## frdB – Fumarate reductase iron-sulfur subunit, Escherichia coli

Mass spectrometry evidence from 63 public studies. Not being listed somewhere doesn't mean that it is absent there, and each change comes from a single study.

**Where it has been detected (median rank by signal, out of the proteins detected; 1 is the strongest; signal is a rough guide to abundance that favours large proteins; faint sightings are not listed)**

  adhered cells [#200 of 1000 (1 study)]
  cultured cells (Escherichia coli with Eggerthella lenta) [#240 of 1300 (1 study)]
  biofilm [#400 of 2100 (2 studies, 210 to 590)]
  cultured cells (Escherichia coli with Escherichia phage hildybeyeler) [#450 of 2400 (1 study)]
  cultured cells [#460 of 1900 (47 studies, middle half 300 to 750)]
  cultured cells (Escherichia coli with Piromyces finnis) [#690 of 1600 (1 study)]
  cultured cells (Escherichia coli with Escherichia virus T7) [#960 of 2700 (1 study)]

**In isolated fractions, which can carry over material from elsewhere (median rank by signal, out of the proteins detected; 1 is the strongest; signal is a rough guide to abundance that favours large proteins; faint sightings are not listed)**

  cultured cells, Tris/Triton X-100-soluble fraction [#19 of 820 (1 study)]
  cultured cells, inclusion bodies [#140 of 1100 (1 study)]
  cultured cells, outer membrane [#88 of 400 (1 study)]
  cultured cells, membrane vesicles, gradient fraction 4 [#290 of 2000 (1 study)]
  cultured cells, membrane vesicles, gradient fraction 5 [#330 of 2000 (1 study)]
  cultured cells, membrane vesicles, gradient fraction 3 [#310 of 1600 (1 study)]
  cultured cells, membrane vesicles, gradient fraction 6 [#440 of 2000 (1 study)]
  cultured cells, membranes [#470 of 2000 (1 study)]

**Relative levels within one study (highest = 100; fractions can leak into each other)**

  fractions of cultured cells: membrane vesicles, gradient fraction 4 100, membrane vesicles, gradient fraction 3 83, membrane vesicles, gradient fraction 5 81, membrane vesicles, gradient fraction 2 56, down to membrane vesicles 24
  fractions of cultured cells: Tris/Triton X-100-soluble fraction 100, Tris/SDS-soluble fraction 4, Tris-soluble fraction 1

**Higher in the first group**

  periplasmic hGH production (PhoA signal peptide) vs empty vector, in Escherichia coli W3110 Δrha cells carrying a rhamnose-inducible expression vector, grown in LB: quantified only in PhoA-hGH (n=3)
  early stationary phase vs exponential phase, in Escherichia coli K-12 DH5α cells grown in M9LB medium: 2.2-fold (n=3)
  evolved K4Me1 vs K4e parental strain, in engineered formatotrophic Escherichia coli K4 strains: 1.6-fold (n=3)
  evolved K4Me2 vs K4e parental strain, in engineered formatotrophic Escherichia coli K4 strains: 2.2-fold (n=3)
  glucose plus casamino acids vs glucose only, strain LY177, in Escherichia coli cells grown in M9 minimal medium: 2.7-fold (n=3)
  EPEC-1 TirAA infection (2 h) vs uninfected, in human SNU-C5 colorectal cancer cells: 24-fold (n=2)

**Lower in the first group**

  L31 deletion vs wild type, in Escherichia coli K-12 MG1655 cells: 2.2-fold (n=3)
  dnaKJ deletion vs wild type, in Escherichia coli MG1655 cells grown in LB: 2.8-fold (n=2)
  dnaKJ and lon deletion vs wild type, in Escherichia coli MG1655 cells grown in LB: 2.2-fold (n=2)
  CP4-57 prophage deletion vs wild type, both with pMW118 vector, in Escherichia coli BW25113 cultures carrying the pMW118 vector: 1.9-fold (n=3)
  nanopillar surface NW-850-5 vs smooth titanium control surface, in Escherichia coli K12 cells recovered from titanium discs after 24 h: 1.6-fold (n=3)
  fur deletion vs wild type, anaerobic growth, in uropathogenic Escherichia coli CFT073 cells grown in MOPS glucose minimal medium: 2.5-fold (n=3)
  aerobic vs anaerobic growth, wild type, in uropathogenic Escherichia coli CFT073 cells grown in MOPS glucose minimal medium: 4.5-fold (n=3)
  fur deletion vs wild type, anaerobic growth, in Escherichia coli K-12 MG1655 cells grown in MOPS glucose minimal medium: 3.6-fold (n=3)
  fur deletion vs wild type, aerobic growth, in Escherichia coli K-12 MG1655 cells grown in MOPS glucose minimal medium: 4.4-fold (n=3)
  aerobic vs anaerobic growth, wild type, in Escherichia coli K-12 MG1655 cells grown in MOPS glucose minimal medium: 8.9-fold (n=3)
  hfq deletion vs wild type, in Escherichia coli K-12 MG1655 cells grown in Gutnick minimal medium and nitrogen-starved for 24 h: 1.6-fold (n=3)
  lon E240K suppressor vs rnpA49 parent, both at 30 C, in Escherichia coli K-12 MG1655 cultures: 1.7-fold (n=2)
  lon E240K suppressor vs rnpA49 parent, both at 40 C, in Escherichia coli K-12 MG1655 cultures: 1.4-fold (n=2)
  5x rnpA49 amplification vs rnpA49 parent, both at 30 C, in Escherichia coli K-12 MG1655 cultures: 1.3-fold (n=2)
  tusA deletion vs wild type, in Escherichia coli BW25113 cells grown anaerobically in LB with nitrate: 4.3-fold (n=3)
  mnmA deletion vs wild type, in Escherichia coli BW25113 cells grown anaerobically in LB with nitrate: 2.9-fold (n=3)

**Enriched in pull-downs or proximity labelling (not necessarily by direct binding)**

  RpoB-SPA pull-down vs untagged K12 mock pull-down, in anti-FLAG pull-downs from Escherichia coli K12 lysate with TEV elution: 2.9-fold (n=3, technical repeats)
  PpiD-SPA pull-down vs control pull-down, in anti-FLAG pull-downs of peptidisc-reconstituted membrane proteome from Escherichia coli K-12 cells: 2.5-fold (n=6)
  DXPS-ABP 1 adduct pull-down vs biotin control, in pull-downs from Escherichia coli MG1655 lysate with immobilized DXPS-ABP 1 adducts: 3.1-fold (n=3, technical repeats)

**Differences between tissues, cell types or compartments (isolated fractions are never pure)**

  Tris/Triton X-100-soluble fraction vs Tris-soluble fraction, in Escherichia coli K-12 MG1655 cells grown in LB to early stationary phase: 110-fold higher (n=3)
  Tris/SDS-soluble fraction vs Tris-soluble fraction, in Escherichia coli K-12 MG1655 cells grown in LB to early stationary phase: 2.8-fold higher (n=3)
  outer membrane vesicles vs parent whole bacteria, in Escherichia coli cultured cells: 10-fold lower (n=3)